Glyceraldehyde-3-phosphate deHaseN1 (LOC542583), Zea mays [B4FR32]

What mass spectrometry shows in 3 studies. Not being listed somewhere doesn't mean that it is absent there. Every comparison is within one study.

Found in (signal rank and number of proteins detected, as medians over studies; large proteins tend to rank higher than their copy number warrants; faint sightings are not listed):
  leaf [rank 310 of 1500 (3 studies, 240 to 630)]

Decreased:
  PEG osmotic stress vs control in tolerant line — leaves of popcorn maize seedlings of the osmotic-tolerant inbred line 1824-2 — 4.3x (n=3)
  PEG osmotic stress vs control in sensitive line — leaves of popcorn maize seedlings of the osmotic-sensitive inbred line 1877-3 — 4.8x (n=3)